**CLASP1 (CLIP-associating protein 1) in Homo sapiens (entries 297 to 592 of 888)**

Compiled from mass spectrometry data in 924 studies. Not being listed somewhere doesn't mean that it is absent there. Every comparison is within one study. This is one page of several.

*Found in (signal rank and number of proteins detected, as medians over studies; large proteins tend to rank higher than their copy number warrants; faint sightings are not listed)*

* KURAMOCHI cells	rank 2000 of 5100 (1 study)
* fibroblasts (Homo sapiens with human cytomegalovirus)	rank 2200 of 6600 (1 study)
* bone marrow plasma cells	rank 2100 of 5900 (1 study)
* MCF-7 cells	rank 2200 of 6500 (18 studies, middle half 1800 to 3100)
* LNCaP cells	rank 2100 of 6000 (5 studies, 1700 to 2700)
* bronchial epithelial cells (Homo sapiens with Severe acute respiratory syndrome-related coronavirus)	rank 2000 of 5400 (1 study)
* BT-474 cells	rank 2100 of 5800 (4 studies, 860 to 2700)
* T-REx-293 cells	rank 2300 of 7100 (2 studies, 2300 to 2400)
* RPTEC/TERT1 cells	rank 1800 of 4000 (1 study)
* skin fibroblasts	rank 1800 of 3900 (6 studies, 1400 to 5800)
* A549-ACE2 cells	rank 2100 of 5700 (3 studies, 610 to 2700)
* DKFZ-BT66 cells	rank 2100 of 5700 (1 study)
* HepG2 cells	rank 2200 of 6400 (18 studies, middle half 1600 to 3100)
* SW480 cells	rank 2300 of 6900 (7 studies, 1300 to 3500)
* HD-MB03 cells	rank 1800 of 4300 (2 studies, 1700 to 2000)
* NLF cells	rank 1700 of 3600 (1 study)
* A549-ACE2 cells (Homo sapiens with Severe acute respiratory syndrome coronavirus 2)	rank 2100 of 5700 (3 studies, 570 to 2800)
* glioblastoma cells	rank 2300 of 6400 (5 studies, 1200 to 2400)
* HCT116 cells	rank 2200 of 5900 (26 studies, middle half 1700 to 2700)
* K562 cells	rank 2200 of 6200 (17 studies, middle half 1800 to 2300)
* Huh7 xenograft tumor (Homo sapiens with Mus musculus)	rank 1900 of 4400 (1 study)
* HEK293 cells	rank 2400 of 6900 (33 studies, middle half 1700 to 2800)
* LUHMES cells	rank 2000 of 4700 (2 studies, 1900 to 2000)
* iPSC-derived endothelial cells	rank 2300 of 6700 (1 study)
* LOUCY cells	rank 1700 of 3600 (1 study)
* CHP-212 cells	rank 1300 of 1900 (1 study)
* head and neck squamous cell carcinoma tumor	rank 2800 of 9200 (1 study)
* HEK293A cells	rank 1900 of 4400 (1 study)
* AC16 cells	rank 2300 of 6500 (2 studies, 2000 to 2600)
* SW1710 cells	rank 1500 of 2500 (1 study)
* temporal cortex	rank 2000 of 4800 (2 studies, 1900 to 2200)
* HepAD38 cells	rank 1900 of 4400 (1 study)
* OECM-1 cells	rank 2400 of 6700 (1 study)
* H1299 cells	rank 2500 of 7300 (3 studies, 1400 to 2800)
* MOLM-13 cells	rank 2500 of 7600 (2 studies, 2400 to 2700)
* urothelial tumoroids	rank 1800 of 3800 (1 study)
* Huh7 cells	rank 2500 of 7500 (8 studies, middle half 2000 to 3400)
* HFFF2 cells (Homo sapiens with Human betaherpesvirus 5)	rank 2400 of 6800 (1 study)
* CD4+ CAR-T cells	rank 2100 of 5100 (1 study)
* HK-2 cells (Homo sapiens with Severe acute respiratory syndrome coronavirus 2)	rank 1900 of 4300 (1 study)
* UPMM3 cells	rank 1700 of 3200 (1 study)
* Caco-2 cells	rank 2300 of 6000 (4 studies, 2200 to 2700)
* HFE145 cells	rank 1400 of 2400 (1 study)
* intrahepatic cholangiocarcinoma cell lines	rank 1500 of 2700 (1 study)
* glioblastoma tumor	rank 1700 of 3100 (1 study)
* Panc 10.05 cells	rank 2200 of 5500 (1 study)
* BJ fibroblasts	rank 1500 of 2500 (1 study)
* HSB-2 cells	rank 1700 of 3300 (1 study)
* OCI-AML5 cells	rank 2300 of 5900 (1 study)
* PLB-985 cells	rank 2300 of 5900 (1 study)
* frontal lobe	rank 1600 of 3000 (1 study)
* MIA PaCa-2 cells	rank 2300 of 6100 (7 studies, 820 to 3700)
* CCRF-CEM cells	rank 1800 of 3600 (1 study)
* Ishikawa cells	rank 2200 of 5400 (2 studies, 2100 to 2300)
* EOL-1 cells	rank 2300 of 5900 (1 study)
* BxPC-3 cells	rank 1700 of 3400 (2 studies)
* lung microvascular endothelial cells	rank 2000 of 4600 (1 study)
* low-grade serous ovarian cancer cells	rank 1700 of 3400 (1 study)
* cholangiocytes	rank 2600 of 7500 (1 study)
* retinal pigment epithelium	rank 2500 of 7100 (1 study)
* colorectal tumor	rank 2700 of 8000 (2 studies, 2200 to 3200)
* brainstem	rank 1900 of 4000 (1 study)
* KM12 cells	rank 2200 of 5500 (2 studies)
* BLM cells	rank 2700 of 7700 (1 study)
* ventricular zone	rank 1500 of 2600 (1 study)
* valve interstitial cells	rank 2600 of 7600 (1 study)
* anterior lens capsule	rank 2300 of 5500 (1 study)
* PEER cells	rank 1800 of 3400 (1 study)
* colon submucosa/wall	rank 1700 of 3000 (1 study)
* AML cells	rank 2400 of 6200 (2 studies, 2100 to 2800)
* MEG-01 cells	rank 2600 of 7300 (2 studies, 2300 to 2900)
* gingival fibroblasts (Homo sapiens with Human alphaherpesvirus 1)	rank 2200 of 5200 (1 study)
* imBMEP-A cells	rank 1800 of 3500 (1 study)
* HBEC3-KT cells	rank 2100 of 4600 (1 study)
* P12-ICHIKAWA cells	rank 1800 of 3300 (1 study)
* breast	rank 2400 of 5900 (1 study)
* differentiated neurons	rank 1800 of 3200 (1 study)
* trophectoderm stem cells	rank 1700 of 3000 (1 study)
* SK-N-SH cells (Homo sapiens with Severe acute respiratory syndrome coronavirus 2)	rank 2100 of 4600 (1 study)
* NCI-H1650 cells	rank 1800 of 3300 (1 study)
* 143B cells	rank 2100 of 4500 (1 study)
* articular chondrocytes	rank 2700 of 7200 (1 study)
* luminal progenitor cells	rank 2400 of 5800 (1 study)
* low-grade serous ovarian carcinoma cell lines	rank 2300 of 5500 (1 study)
* Jurkat cells	rank 2600 of 6700 (12 studies, middle half 2100 to 2800)
* CD4+ T cells	rank 2800 of 7700 (2 studies, 2600 to 3000)
* granulosa cells	rank 2300 of 5200 (2 studies, 1900 to 2700)
* Calu-3 cells	rank 2700 of 7400 (2 studies, 2200 to 3200)
* MOLT-16 cells	rank 1800 of 3400 (1 study)
* HUVEC	rank 2600 of 6500 (5 studies, 1600 to 3500)
* OPM-2 cells	rank 2900 of 8100 (1 study)
* OVSAHO cells	rank 2200 of 5000 (1 study)
* pluripotent stem cells	rank 2400 of 5600 (1 study)
* astrocytes	rank 2400 of 5600 (1 study)
* LP-1 cells	rank 2900 of 8100 (1 study)
* colorectal cancer organoids	rank 2500 of 6200 (3 studies, 2000 to 2900)
* astrocytes (Homo sapiens with Severe acute respiratory syndrome coronavirus 2)	rank 2400 of 5600 (1 study)
* ChiPS4 cells	rank 2000 of 3900 (1 study)
* SU-DIPGXIII cells	rank 1600 of 2600 (1 study)
* DLD-1 cells	rank 2600 of 6600 (5 studies, 1900 to 3500)
* oral squamous cell carcinoma	rank 2200 of 4600 (1 study)
* cerebellum	rank 2000 of 3700 (5 studies, 1100 to 2400)
* CaOV3 cells	rank 2300 of 5000 (1 study)
* hepatic stellate cells	rank 2600 of 6400 (1 study)
* VCaP cells	rank 2700 of 7100 (1 study)
* THP-1 macrophages	rank 2600 of 6300 (2 studies, 1800 to 3400)
* T cells	rank 2200 of 4400 (5 studies, 1500 to 2800)
* ES-2 cells	rank 2300 of 4800 (1 study)
* Caco-2 cells (Homo sapiens with Severe acute respiratory syndrome coronavirus 2)	rank 2400 of 5200 (3 studies, 2200 to 2400)
* meibomian gland carcinoma cells	rank 2000 of 3800 (1 study)
* CD8+ CAR-T cells	rank 2600 of 6400 (1 study)
* NIH:OVCAR-3 cells	rank 2300 of 4900 (1 study)
* kidney tubules	rank 2300 of 5000 (1 study)
* paraganglioma	rank 1900 of 3500 (1 study)
* ACHN cells	rank 1900 of 3400 (1 study)
* BE(2)-C cells	rank 2400 of 5400 (2 studies, 1800 to 3000)
* THP-1 cells	rank 2600 of 6100 (10 studies, middle half 2200 to 3200)
* internal thoracic artery endothelial cells	rank 1800 of 3000 (1 study)
* myoblasts	rank 1700 of 2700 (2 studies, 1200 to 2200)
* H441 cells	rank 2900 of 7700 (2 studies, 2800 to 3000)
* activated CD4+ T cells	rank 1900 of 3400 (1 study)
* esophagus	rank 2300 of 4700 (2 studies, 2200 to 2400)
* peripheral blood leukocytes	rank 2100 of 4100 (1 study)
* SUP-T1 cells	rank 1800 of 3100 (1 study)
* blood outgrowth endothelial cells	rank 3000 of 8300 (1 study)
* KARPAS-45 cells	rank 1900 of 3400 (1 study)
* prostate tumor orthograft (Homo sapiens with Mus musculus)	rank 1700 of 2700 (1 study)
* astrocytes (Homo sapiens with Human immunodeficiency virus 1 with Severe acute respiratory syndrome coronavirus 2)	rank 2500 of 5600 (1 study)
* QH cells	rank 2000 of 3500 (1 study)
* skin organoid epidermis	rank 2800 of 7100 (1 study)
* NCI-H2030 cells	rank 2500 of 5600 (2 studies, 2100 to 2900)
* colon organoids	rank 2500 of 5400 (2 studies, 1700 to 3300)
* HMC3 cells	rank 3000 of 8100 (2 studies, 3000 to 3100)
* iPSC-derived macrophages	rank 3200 of 9100 (1 study)
* Patu-T cells	rank 1800 of 2800 (1 study)
* right atrial appendage	rank 2100 of 3900 (1 study)
* MCF7 and T47D cells	rank 2900 of 7400 (1 study)
* Panc-1 cells	rank 2800 of 6600 (5 studies, 930 to 3700)
* KMS-34 cells	rank 2300 of 4700 (1 study)
* KGN cells	rank 2200 of 4100 (3 studies, 2000 to 2800)
* OKF6/TERT1 cells	rank 2200 of 4100 (1 study)
* kidney organoids	rank 2100 of 3800 (2 studies, 1500 to 2700)
* ML-2 cells	rank 2600 of 5800 (1 study)
* pheochromocytoma cells	rank 2100 of 3600 (1 study)
* liver spheroids	rank 2600 of 5900 (1 study)
* MM.1S cells	rank 2600 of 5600 (8 studies, middle half 2100 to 2900)
* A549 cells (Homo sapiens with Severe acute respiratory syndrome coronavirus 2)	rank 2300 of 4500 (3 studies, 1400 to 2700)
* umbilical vein endothelial cells	rank 2600 of 5600 (4 studies, 2000 to 3200)
* iPSC-derived cardiomyocyte differentiation culture	rank 2300 of 4400 (1 study)
* adrenal medulla	rank 1700 of 2400 (1 study)
* MV4-11 cells	rank 2800 of 6700 (5 studies, 2300 to 3700)
* trophectoderm-like cells	rank 3200 of 8600 (1 study)
* stem cell-derived cardiomyocyte aggregates	rank 2200 of 4000 (1 study)
* NCH82 cells	rank 1800 of 2600 (1 study)
* ME-1 cells	rank 2600 of 5800 (1 study)
* motor cortex	rank 1900 of 3000 (1 study)
* chronic lymphocytic leukemia cells	rank 1900 of 3000 (1 study)
* C3A cells	rank 2000 of 3400 (1 study)
* H460 cells	rank 2800 of 6500 (1 study)
* THP-1 cells (Homo sapiens with Mycobacterium marinum)	rank 1900 of 3100 (1 study)
* gastric cancer cell lines	rank 3000 of 7500 (1 study)
* SCC13 cells	rank 2300 of 4400 (1 study)
* SQ20B cells	rank 2000 of 3200 (1 study)
* HFF-1 cells (Homo sapiens with Human betaherpesvirus 5)	rank 2500 of 5100 (1 study)
* CD4+CCR6+ T cells	rank 2500 of 5000 (1 study)
* OVCAR-3 cells	rank 3300 of 8700 (2 studies, 2400 to 4200)
* DU145 cells	rank 2800 of 6200 (2 studies, 2100 to 3500)
* prostate cancer cells	rank 3500 of 9600 (1 study)
* SW480 and SW620 cells	rank 2100 of 3700 (1 study)
* cultured adipocytes	rank 2700 of 6000 (1 study)
* skeletal muscle myotubes	rank 2100 of 3400 (2 studies, 1900 to 2200)
* proximal tubular epithelial cells	rank 2800 of 6400 (1 study)
* UM-UC-3 cells	rank 2300 of 4100 (2 studies, 2000 to 2600)
* aortic endothelial cells	rank 2800 of 6100 (2 studies, 2000 to 3600)
* LPS141 cells	rank 2900 of 6600 (1 study)
* lung tumor	rank 2500 of 4700 (3 studies, 2200 to 3400)
* PSN1 cells	rank 3400 of 8900 (1 study)
* breast tumor	rank 2700 of 5800 (2 studies, 2300 to 3200)
* OE33 cells	rank 2400 of 4600 (2 studies, 2100 to 2800)
* cardiac endothelial cells	rank 3300 of 8400 (1 study)
* synovial membrane	rank 3000 of 7000 (1 study)
* stem cell-derived islets	rank 2500 of 4700 (1 study)
* dermal fibroblasts	rank 2800 of 5800 (7 studies, 1600 to 3800)
* induced regulatory T cells	rank 2100 of 3500 (1 study)
* peripheral blood mononuclear cells	rank 2900 of 6300 (3 studies, 1500 to 3500)
* myotubes	rank 2100 of 3500 (2 studies, 1100 to 3100)
* EA.hy926 cells	rank 3200 of 7900 (2 studies, 2700 to 3800)
* teratoma	rank 2100 of 3400 (1 study)
* Purkinje cells	rank 2100 of 3400 (1 study)
* kidney cortex	rank 2900 of 6200 (1 study)
* QBI-293 cells	rank 3100 of 7000 (1 study)
* Huh1 cells	rank 2800 of 5900 (2 studies, 1600 to 4000)
* HFF-1 cells (Homo sapiens with Monkeypox virus)	rank 2000 of 3000 (1 study)
* HUVEC-CS cells	rank 2800 of 5900 (1 study)
* A549-ACE2 cells (Homo sapiens with Severe acute respiratory syndrome-related coronavirus)	rank 2800 of 5700 (1 study)
* brainstem organoids	rank 2000 of 3000 (1 study)
* liver endothelial cells	rank 3400 of 8400 (1 study)
* brain microvascular endothelial cells	rank 2700 of 5100 (4 studies, 2300 to 2900)
* SK-HEP-1 cells	rank 2300 of 3600 (1 study)
* IMR-32 cells	rank 2100 of 3200 (1 study)
* ALL-SIL cells	rank 2200 of 3300 (1 study)
* RH36 cells	rank 2500 of 4300 (1 study)
* keratinocytes	rank 2400 of 4100 (4 studies, 1900 to 3100)
* lung endothelial cells	rank 3500 of 8500 (1 study)
* KM12C cells	rank 3100 of 6800 (1 study)
* myoblasts (Homo sapiens with Zika virus)	rank 2200 of 3300 (1 study)
* SNU-387 cells	rank 3100 of 6300 (2 studies, 3000 to 3100)
* HCT-15 cells	rank 2800 of 5400 (1 study)
* trophoblast stem cells	rank 2800 of 5200 (2 studies, 2400 to 3200)
* iPSC-derived microglia	rank 3200 of 6700 (2 studies, 2100 to 4200)
* SK-MEL-2 cells	rank 3100 of 6600 (1 study)
* ovarian tumor	rank 3400 of 7300 (3 studies, 2400 to 3700)
* stratum corneum	rank 2300 of 3500 (1 study)
* pancreatic cancer cells	rank 3300 of 7000 (2 studies, 2500 to 4100)
* intestinal epithelial cell monolayers	rank 2900 of 5500 (1 study)
* subcutaneous adipose tissue	rank 2500 of 3900 (1 study)
* blood neutrophils	rank 2600 of 4300 (4 studies, 1500 to 3000)
* HPAF-II cells	rank 2800 of 4900 (1 study)
* coronary artery endothelial cells	rank 2700 of 4800 (1 study)
* HPB-ALL cells	rank 2300 of 3200 (1 study)
* AGS cells	rank 2900 of 5300 (3 studies, 1600 to 3300)
* MFM223 and MDA-MB-231 cells	rank 3300 of 6900 (1 study)
* brain endothelial cells	rank 3700 of 8500 (1 study)
* SeAx cells	rank 2300 of 3500 (1 study)
* EBC-1 cells	rank 3300 of 7100 (1 study)
* iPSC-derived midbrain dopaminergic neurons	rank 3300 of 6800 (2 studies, 3000 to 3600)
* HSMM-C3 cells	rank 2600 of 4100 (1 study)
* coronary artery smooth muscle cells	rank 2500 of 3800 (1 study)
* THP-1 cells (Homo sapiens with Semliki Forest virus)	rank 2800 of 4900 (1 study)
* kidney endothelial cells	rank 3700 of 8500 (1 study)
* LGG275 astrocytoma cells	rank 2900 of 5300 (1 study)
* endothelial colony forming cells	rank 3700 of 8300 (1 study)
* adrenal gland	rank 3400 of 6900 (2 studies, 2300 to 4400)
* NCI-H1975 cells	rank 3600 of 7900 (1 study)
* kidney	rank 3200 of 6400 (1 study)
* CuFi-5 cells	rank 2500 of 3700 (1 study)
* VL-17A cells	rank 3200 of 6100 (1 study)
* fibroblasts (Homo sapiens with Human betaherpesvirus 5)	rank 3400 of 6900 (1 study)
* heart	rank 2700 of 4200 (3 studies, 1800 to 2700)
* urothelial tumor cells	rank 2500 of 3700 (1 study)
* soleus muscle	rank 2900 of 4700 (2 studies, 2500 to 3200)
* skin	rank 3000 of 5000 (4 studies, 1600 to 3700)
* N/TERT-1 keratinocytes	rank 3500 of 6900 (1 study)
* lung	rank 2900 of 4700 (3 studies, 1600 to 3600)
* A375R cells	rank 3200 of 5600 (1 study)
* perirhinal cortex	rank 3000 of 4900 (1 study)
* Flp-In 293 cells	rank 3700 of 7700 (1 study)
* myocardium	rank 3300 of 6000 (1 study)
* HEK293 Flp-In cells	rank 3900 of 8400 (1 study)
* thoracic aorta	rank 3500 of 6800 (1 study)
* endometrium	rank 2700 of 4000 (1 study)
* cardiac organoids	rank 3100 of 5200 (2 studies, 2300 to 4000)
* pancreas	rank 3400 of 6200 (3 studies, 2700 to 3600)
* patient-derived tumoroids	rank 3500 of 6600 (1 study)
* KM12SM cells	rank 3600 of 6700 (1 study)
* NCI-H292 cells	rank 3400 of 6000 (1 study)
* colon	rank 2900 of 4400 (4 studies, 1100 to 3900)
* enteroids	rank 3500 of 6300 (1 study)
* CA1 region of hippocampus	rank 3200 of 5300 (1 study)
* liver	rank 3200 of 4900 (7 studies, 1100 to 3600)
* liver metastasis	rank 3800 of 7000 (1 study)
* BT40 cells	rank 3100 of 4600 (1 study)
* Capan-2 cells	rank 3200 of 4900 (1 study)
* germinal vesicle oocytes	rank 3600 of 6000 (1 study)
* SW1463 cells	rank 4300 of 8600 (1 study)
* A431 cells	rank 4100 of 8000 (2 studies, 3800 to 4500)
* mammary xenograft tumor (Homo sapiens with Mus musculus)	rank 4200 of 8100 (1 study)
* sperm	rank 3800 of 6800 (2 studies, 3500 to 4200)
* pancreatic islets	rank 3600 of 5800 (2 studies, 2800 to 4300)
* mobilized peripheral blood CD34+ cells	rank 4300 of 8300 (1 study)
* memory T cells	rank 3500 of 5500 (1 study)
* IMR-90 cells	rank 4200 of 7500 (1 study)
* skin tumor	rank 4000 of 6500 (1 study)
* peripheral blood leukemia cells	rank 3700 of 5600 (2 studies, 3600 to 3800)
* PEO1 cells	rank 3900 of 6300 (1 study)
* induced hepatocytes	rank 3800 of 5900 (1 study)
* transplanted colon organoids	rank 4100 of 6700 (1 study)
* colon cancer cells	rank 3900 of 6100 (1 study)
* jejunal enteroids	rank 4100 of 6700 (1 study)
* prostate cancer organoids	rank 4300 of 7100 (1 study)
* monocyte-derived macrophages	rank 3900 of 5900 (3 studies, 3700 to 4600)
* colon goblet cells	rank 4300 of 6800 (1 study)
* OV81.2 cells	rank 4400 of 7200 (1 study)
* leukemic stem/progenitor cells	rank 4600 of 7800 (1 study)
* choroid plexus organoids	rank 4200 of 6300 (1 study)
* blastocyst	rank 4000 of 5800 (1 study)
* exocrine pancreas	rank 4500 of 6700 (1 study)
* microglia	rank 5000 of 7200 (1 study)

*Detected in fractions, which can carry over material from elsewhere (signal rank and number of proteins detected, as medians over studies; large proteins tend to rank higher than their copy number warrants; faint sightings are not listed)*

* naive pluripotent stem cells, chromatin	rank 210 of 5600 (1 study)
* fibroblasts, organelles (Homo sapiens with Murine respirovirus)	rank 270 of 6700 (1 study)
* fibroblasts, organelles	rank 280 of 6700 (1 study)
* fetal cortex cerebroids, insoluble extracellular matrix fraction	rank 260 of 2500 (1 study)
* HAP1 cells, nucleus	rank 300 of 2400 (1 study)
* Huh7 cells, cytoplasm	rank 470 of 5700 (1 study)
* cerebral cortex, synaptoneurosomes	rank 530 of 5400 (1 study)
* HepG2 cells, mitochondria	rank 300 of 1700 (1 study)